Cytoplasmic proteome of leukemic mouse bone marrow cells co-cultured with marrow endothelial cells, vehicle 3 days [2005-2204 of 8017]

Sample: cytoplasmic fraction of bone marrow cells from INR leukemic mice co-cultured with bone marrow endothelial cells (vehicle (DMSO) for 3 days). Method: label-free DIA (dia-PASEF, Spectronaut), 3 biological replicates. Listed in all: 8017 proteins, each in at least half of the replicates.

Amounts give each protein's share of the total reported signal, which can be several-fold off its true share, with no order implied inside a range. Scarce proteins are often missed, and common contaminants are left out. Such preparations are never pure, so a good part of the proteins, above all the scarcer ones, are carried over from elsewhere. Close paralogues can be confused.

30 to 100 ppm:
{"gene name": "Aasdhppt", "protein name": "L-aminoadipate-semialdehyde dehydrogenase-phosphopantetheinyl transferase"}
{"gene name": "Acbd3", "protein name": "Golgi resident protein GCP60"}
{"gene name": "Acot1", "protein name": "Acyl-coenzyme A thioesterase 1"}
{"gene name": "Afg2a", "protein name": "ATPase family gene 2 protein homolog A"}
{"gene name": "Ahcyl1", "protein name": "S-adenosylhomocysteine hydrolase-like protein 1"}
{"gene name": "Akr1e2", "protein name": "1,5-anhydro-D-fructose reductase"}
{"gene name": "Aldh1l1", "protein name": "Cytosolic 10-formyltetrahydrofolate dehydrogenase"}
{"gene name": "Aldh7a1", "protein name": "Alpha-aminoadipic semialdehyde dehydrogenase"}
{"gene name": "Apbb1ip", "protein name": "Amyloid beta A4 precursor protein-binding family B member 1-interacting protein"}
{"gene name": "Aqp1", "protein name": "Aquaporin-1"}
{"gene name": "Arsa", "protein name": "Arylsulfatase A"}
{"gene name": "Asf1a", "protein name": "Histone chaperone ASF1A"}
{"gene name": "Atxn2", "protein name": "Ataxin-2"}
{"gene name": "Brat1", "protein name": "Integrator complex assembly factor BRAT1"}
{"gene name": "Bud23", "protein name": "18S rRNA (guanine-N(7))-methyltransferase"}
{"gene name": "Camk2g", "protein name": "Calcium/calmodulin-dependent protein kinase type II subunit gamma"}
{"gene name": "Canx", "protein name": "Calnexin"}
{"gene name": "Cav1", "protein name": "Caveolin-1"}
{"gene name": "Cd2ap", "protein name": "CD2-associated protein"}
{"gene name": "Cdk7", "protein name": "Cyclin-dependent kinase 7"}
{"gene name": "Cfap20", "protein name": "Cilia- and flagella-associated protein 20"}
{"gene name": "Chmp1b1", "protein name": "Charged multivesicular body protein 1B1"}
{"gene name": "Ciao2b", "protein name": "Cytosolic iron-sulfur assembly component 2B"}
{"gene name": "Cip2a", "protein name": "Protein CIP2A"}
{"gene name": "Cnot2", "protein name": "CCR4-NOT transcription complex subunit 2"}
{"gene name": "Cpsf2", "protein name": "Cleavage and polyadenylation specificity factor subunit 2"}
{"gene name": "Cpsf7", "protein name": "Cleavage and polyadenylation specificity factor subunit 7"}
{"gene name": "Ctbp2", "protein name": "C-terminal-binding protein 2"}
{"gene name": "Ctu2", "protein name": "Cytoplasmic tRNA 2-thiolation protein 2"}
{"gene name": "Cux1", "protein name": "Homeobox protein cut-like 1"}
{"gene name": "Cwc27", "protein name": "Spliceosome-associated protein CWC27 homolog"}
{"gene name": "Cwf19l1", "protein name": "CWF19-like protein 1"}
{"gene name": "Dapp1", "protein name": "Dual adapter for phosphotyrosine and 3-phosphotyrosine and 3-phosphoinositide"}
{"gene name": "Dda1", "protein name": "DET1- and DDB1-associated protein 1"}
{"gene name": "Ddx41", "protein name": "Probable ATP-dependent RNA helicase DDX41"}
{"gene name": "Dhrs1", "protein name": "Dehydrogenase/reductase SDR family member 1"}
{"gene name": "Dis3", "protein name": "Exosome complex exonuclease RRP44"}
{"gene name": "Dlst", "protein name": "Dihydrolipoyllysine-residue succinyltransferase component of 2-oxoglutarate dehydrogenase complex, mitochondrial"}
{"gene name": "Dnaaf5", "protein name": "Dynein axonemal assembly factor 5"}
{"gene name": "Dtd1", "protein name": "D-aminoacyl-tRNA deacylase 1"}
{"gene name": "Dusp3", "protein name": "Dual specificity protein phosphatase 3"}
{"gene name": "Dvl2", "protein name": "Segment polarity protein dishevelled homolog DVL-2"}
{"gene name": "Ehd2", "protein name": "EH domain-containing protein 2"}
{"gene name": "Eif2d", "protein name": "Eukaryotic translation initiation factor 2D"}
{"gene name": "Eloa", "protein name": "Elongin-A"}
{"gene name": "Eri1", "protein name": "3'-5' exoribonuclease 1"}
{"gene name": "Exosc5", "protein name": "Exosome complex component RRP46"}
{"gene name": "Exosc7", "protein name": "Exosome complex exonuclease RRP42"}
{"gene name": "Exosc9", "protein name": "Exosome complex component RRP45"}
{"gene name": "Fam114a2", "protein name": "Protein FAM114A2"}
{"gene name": "Fam50a", "protein name": "Protein FAM50A"}
{"gene name": "Fbxo7", "protein name": "F-box only protein 7"}
{"gene name": "Gabarapl1", "protein name": "Gamma-aminobutyric acid receptor-associated protein-like 1"}
{"gene name": "Gabpb2", "protein name": "GA-binding protein subunit beta-2"}
{"gene name": "Galnt6", "protein name": "Polypeptide N-acetylgalactosaminyltransferase 6"}
{"gene name": "Gclc", "protein name": "Glutamate--cysteine ligase catalytic subunit"}
{"gene name": "Gfap", "protein name": "Glial fibrillary acidic protein"}
{"gene name": "Ggh", "protein name": "Gamma-glutamyl hydrolase"}
{"gene name": "Gid8", "protein name": "Glucose-induced degradation protein 8 homolog"}
{"gene name": "Glb1l", "protein name": "Beta-galactosidase-1-like protein"}
{"gene name": "Gnas", "protein name": "Guanine nucleotide-binding protein G(s) subunit alpha isoforms short"}
{"gene name": "Gnpnat1", "protein name": "Glucosamine 6-phosphate N-acetyltransferase"}
{"gene name": "Gsk3a", "protein name": "Glycogen synthase kinase-3 alpha"}
{"gene name": "Gsk3b", "protein name": "Glycogen synthase kinase-3 beta"}
{"gene name": "Gtpbp4", "protein name": "GTP-binding protein 4"}
{"gene name": "H1-0", "protein name": "Histone H1.0"}
{"gene name": "H2ac20/Hist2h2aa1", "protein name": "Histone H2A type 2-C"}
{"gene name": "Hgs", "protein name": "Hepatocyte growth factor-regulated tyrosine kinase substrate"}
{"gene name": "Hikeshi", "protein name": "Protein Hikeshi"}
{"gene name": "Hnrnpdl", "protein name": "Heterogeneous nuclear ribonucleoprotein D-like"}
{"gene name": "Hook3", "protein name": "Protein Hook homolog 3"}
{"gene name": "Hspa4l", "protein name": "Heat shock 70 kDa protein 4L"}
{"gene name": "Ifitm3", "protein name": "Interferon-induced transmembrane protein 3"}
{"gene name": "Ift22", "protein name": "Intraflagellar transport protein 22 homolog"}
{"gene name": "Ikbkg", "protein name": "NF-kappa-B essential modulator"}
{"gene name": "Inpp5f", "protein name": "Phosphatidylinositide phosphatase SAC2"}
{"gene name": "Ipo4", "protein name": "Importin-4"}
{"gene name": "Irak4", "protein name": "Interleukin-1 receptor-associated kinase 4"}
{"gene name": "Kcmf1", "protein name": "E3 ubiquitin-protein ligase KCMF1"}
{"gene name": "Kif2c", "protein name": "Kinesin-like protein KIF2C"}
{"gene name": "Larp7", "protein name": "La-related protein 7"}
{"gene name": "Las1l", "protein name": "Ribosomal biogenesis protein LAS1L"}
{"gene name": "Lcp2", "protein name": "Lymphocyte cytosolic protein 2"}
{"gene name": "Lig3", "protein name": "DNA ligase 3"}
{"gene name": "Lman1", "protein name": "Protein ERGIC-53"}
{"gene name": "Lrch4", "protein name": "Leucine-rich repeat and calponin homology domain-containing protein 4"}
{"gene name": "Man2b2", "protein name": "Epididymis-specific alpha-mannosidase"}
{"gene name": "Metap1", "protein name": "Methionine aminopeptidase 1"}
{"gene name": "Mettl16", "protein name": "RNA N(6)-adenosine-methyltransferase METTL16"}
{"gene name": "Mlec", "protein name": "Malectin"}
{"gene name": "Mocs3", "protein name": "Adenylyltransferase and sulfurtransferase MOCS3"}
{"gene name": "Mon2", "protein name": "Protein MON2 homolog"}
{"gene name": "Mpi", "protein name": "Mannose-6-phosphate isomerase"}
{"gene name": "Mpst", "protein name": "3-mercaptopyruvate sulfurtransferase"}
{"gene name": "Mre11", "protein name": "Double-strand break repair protein MRE11"}
{"gene name": "Mta2", "protein name": "Metastasis-associated protein MTA2"}
{"gene name": "Nat10", "protein name": "RNA cytidine acetyltransferase"}
{"gene name": "Naxd", "protein name": "ATP-dependent (S)-NAD(P)H-hydrate dehydratase"}
{"gene name": "Necap1", "protein name": "Adaptin ear-binding coat-associated protein 1"}
{"gene name": "Nelfb", "protein name": "Negative elongation factor B"}
{"gene name": "Nfatc2ip", "protein name": "NFATC2-interacting protein"}
{"gene name": "Nr3c1", "protein name": "Glucocorticoid receptor"}
{"gene name": "Ntpcr", "protein name": "Cancer-related nucleoside-triphosphatase homolog"}
{"gene name": "Nudt2", "protein name": "Bis(5'-nucleosyl)-tetraphosphatase [asymmetrical]"}
{"gene name": "Nufip2", "protein name": "FMR1-interacting protein NUFIP2"}
{"gene name": "Nup88", "protein name": "Nuclear pore complex protein Nup88"}
{"gene name": "Otud4", "protein name": "OTU domain-containing protein 4"}
{"gene name": "Otud6b", "protein name": "Deubiquitinase OTUD6B"}
{"gene name": "Pdcl", "protein name": "Phosducin-like protein"}
{"gene name": "Pdlim5", "protein name": "PDZ and LIM domain protein 5"}
{"gene name": "Pdxp", "protein name": "Chronophin"}
{"gene name": "Pggt1b", "protein name": "Geranylgeranyl transferase type-1 subunit beta"}
{"gene name": "Pgm2l1", "protein name": "Glucose 1,6-bisphosphate synthase"}
{"gene name": "Pgpep1", "protein name": "Pyroglutamyl-peptidase 1"}
{"gene name": "Phf10", "protein name": "PHD finger protein 10"}
{"gene name": "Plk1", "protein name": "Serine/threonine-protein kinase PLK1"}
{"gene name": "Pml", "protein name": "Protein PML"}
{"gene name": "Pnn", "protein name": "Pinin"}
{"gene name": "Polr2l", "protein name": "DNA-directed RNA polymerases I, II, and III subunit RPABC5"}
{"gene name": "Ppip5k2", "protein name": "Inositol hexakisphosphate and diphosphoinositol-pentakisphosphate kinase 2"}
{"gene name": "Ppp1r12c", "protein name": "Protein phosphatase 1 regulatory subunit 12C"}
{"gene name": "Ppp4r2", "protein name": "Serine/threonine-protein phosphatase 4 regulatory subunit 2"}
{"gene name": "Prpf4", "protein name": "U4/U6 small nuclear ribonucleoprotein Prp4"}
{"gene name": "Psmb5", "protein name": "Proteasome subunit beta type-5"}
{"gene name": "Pter", "protein name": "N-acetyltaurine hydrolase"}
{"gene name": "Ptpn18", "protein name": "Tyrosine-protein phosphatase non-receptor type 18"}
{"gene name": "Q9D937", "protein name": "Uncharacterized protein C11orf98 homolog"}
{"gene name": "Qki", "protein name": "KH domain-containing RNA-binding protein QKI"}
{"gene name": "Qrich1", "protein name": "Transcriptional regulator QRICH1"}
{"gene name": "Rab27a", "protein name": "Ras-related protein Rab-27A"}
{"gene name": "Rab5a", "protein name": "Ras-related protein Rab-5A"}
{"gene name": "Rabep2", "protein name": "Rab GTPase-binding effector protein 2"}
{"gene name": "Rabl3", "protein name": "Rab-like protein 3"}
{"gene name": "Rad50", "protein name": "DNA repair protein RAD50"}
{"gene name": "Rasa4", "protein name": "Ras GTPase-activating protein 4"}
{"gene name": "Raver1", "protein name": "Ribonucleoprotein PTB-binding 1"}
{"gene name": "Rexo2", "protein name": "Oligoribonuclease, mitochondrial"}
{"gene name": "Ric8a", "protein name": "Chaperone Ric-8A"}
{"gene name": "Rilpl2", "protein name": "RILP-like protein 2"}
{"gene name": "Rnaseh2a", "protein name": "Ribonuclease H2 subunit A"}
{"gene name": "Rnaseh2b", "protein name": "Ribonuclease H2 subunit B"}
{"gene name": "Rnaseh2c", "protein name": "Ribonuclease H2 subunit C"}
{"gene name": "Rnf114", "protein name": "E3 ubiquitin-protein ligase RNF114"}
{"gene name": "Rprd1b", "protein name": "Regulation of nuclear pre-mRNA domain-containing protein 1B"}
{"gene name": "Rps6ka5", "protein name": "Ribosomal protein S6 kinase alpha-5"}
{"gene name": "Rraga", "protein name": "Ras-related GTP-binding protein A"}
{"gene name": "Rrp12", "protein name": "RRP12-like protein"}
{"gene name": "Rsl1d1", "protein name": "Ribosomal L1 domain-containing protein 1"}
{"gene name": "Sap18", "protein name": "Histone deacetylase complex subunit SAP18"}
{"gene name": "Sart1", "protein name": "U4/U6.U5 tri-snRNP-associated protein 1"}
{"gene name": "Scpep1", "protein name": "Retinoid-inducible serine carboxypeptidase"}
{"gene name": "Sec16a", "protein name": "Protein transport protein Sec16A"}
{"gene name": "Septin6", "protein name": "Septin-6"}
{"gene name": "Setd7", "protein name": "Histone-lysine N-methyltransferase SETD7"}
{"gene name": "Sin3a", "protein name": "Paired amphipathic helix protein Sin3a"}
{"gene name": "Sipa1", "protein name": "Signal-induced proliferation-associated protein 1"}
{"gene name": "Slc25a3", "protein name": "Solute carrier family 25 member 3"}
{"gene name": "Smap", "protein name": "Small acidic protein"}
{"gene name": "Smarcd2", "protein name": "SWI/SNF-related matrix-associated actin-dependent regulator of chromatin subfamily D member 2"}
{"gene name": "Smg1", "protein name": "Serine/threonine-protein kinase SMG1"}
{"gene name": "Smyd3", "protein name": "Histone-lysine N-methyltransferase SMYD3"}
{"gene name": "Snapin", "protein name": "SNARE-associated protein Snapin"}
{"gene name": "Spag1", "protein name": "Sperm-associated antigen 1"}
{"gene name": "Sqstm1", "protein name": "Sequestosome-1"}
{"gene name": "Stx12", "protein name": "Syntaxin-12"}
{"gene name": "Szrd1", "protein name": "SUZ RNA-binding domain-containing"}
{"gene name": "Tdp2", "protein name": "Tyrosyl-DNA phosphodiesterase 2"}
{"gene name": "Tk1", "protein name": "Thymidine kinase, cytosolic"}
{"gene name": "Tmed2", "protein name": "Transmembrane emp24 domain-containing protein 2"}
{"gene name": "Tnc", "protein name": "Tenascin"}
{"gene name": "Tnpo2", "protein name": "Transportin-2"}
{"gene name": "Top2a", "protein name": "DNA topoisomerase 2-alpha"}
{"gene name": "Top3b", "protein name": "DNA topoisomerase 3-beta-1"}
{"gene name": "Tor3a", "protein name": "Torsin-3A"}
{"gene name": "Tp53", "protein name": "Cellular tumor antigen p53"}
{"gene name": "Trappc2l", "protein name": "Trafficking protein particle complex subunit 2-like protein"}
{"gene name": "Trappc5", "protein name": "Trafficking protein particle complex subunit 5"}
{"gene name": "Tssc4", "protein name": "U5 small nuclear ribonucleoprotein TSSC4"}
{"gene name": "Ttc38", "protein name": "Tetratricopeptide repeat protein 38"}
{"gene name": "Txlna", "protein name": "Alpha-taxilin"}
{"gene name": "U2af1l4", "protein name": "Splicing factor U2AF 26 kDa subunit"}
{"gene name": "Uba7", "protein name": "Ubiquitin-like modifier-activating enzyme 7"}
{"gene name": "Ubash3a", "protein name": "Ubiquitin-associated and SH3 domain-containing protein A"}
{"gene name": "Ube2g1", "protein name": "Ubiquitin-conjugating enzyme E2 G1"}
{"gene name": "Ubfd1", "protein name": "Ubiquitin domain-containing protein UBFD1"}
{"gene name": "Ubl7", "protein name": "Ubiquitin-like protein 7"}
{"gene name": "Ubr7", "protein name": "Putative E3 ubiquitin-protein ligase UBR7"}
{"gene name": "Unc45a", "protein name": "Protein unc-45 homolog A"}
{"gene name": "Usp24", "protein name": "Ubiquitin carboxyl-terminal hydrolase 24"}
{"gene name": "Utp18", "protein name": "U3 small nucleolar RNA-associated protein 18 homolog"}
{"gene name": "Vps53", "protein name": "Vacuolar protein sorting-associated protein 53 homolog"}
{"gene name": "Wbp11", "protein name": "WW domain-binding protein 11"}
{"gene name": "Wdr18", "protein name": "WD repeat-containing protein 18"}
{"gene name": "Wdr44", "protein name": "WD repeat-containing protein 44"}
{"gene name": "Wrnip1", "protein name": "ATPase WRNIP1"}
{"gene name": "Xrn1", "protein name": "5'-3' exoribonuclease 1"}
{"gene name": "Zc3h4", "protein name": "Zinc finger CCCH domain-containing protein 4"}
{"gene name": "Zc3hav1", "protein name": "Zinc finger CCCH-type antiviral protein 1"}
{"gene name": "Zranb2", "protein name": "Zinc finger Ran-binding domain-containing protein 2"}
{"gene name": "Zw10", "protein name": "Centromere/kinetochore protein zw10 homolog"}